## smg Protein Smaug, Drosophila melanogaster

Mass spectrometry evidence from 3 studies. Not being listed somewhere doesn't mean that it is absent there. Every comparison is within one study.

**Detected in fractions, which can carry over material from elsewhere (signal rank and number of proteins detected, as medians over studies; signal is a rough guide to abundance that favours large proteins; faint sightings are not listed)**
• embryo, nucleus	rank 910 of 3600 (1 study)

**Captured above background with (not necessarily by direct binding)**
• GFP-Muskelin pull-down vs non-transgenic control pull-down [anti-GFP pull-downs from 0-2 hour old Drosophila melanogaster embryos]: quantified only in GFP-Muskelin (n=2)
• Shu-FLAG pull-down vs luciferase-FLAG pull-down [anti-FLAG pull-downs from Drosophila melanogaster OSCs expressing Shu-FLAG vs anti-FLAG pull-downs from Drosophila melanogaster OSCs expressing luciferase-FLAG]: quantified only in Shu-FLAG (n=3)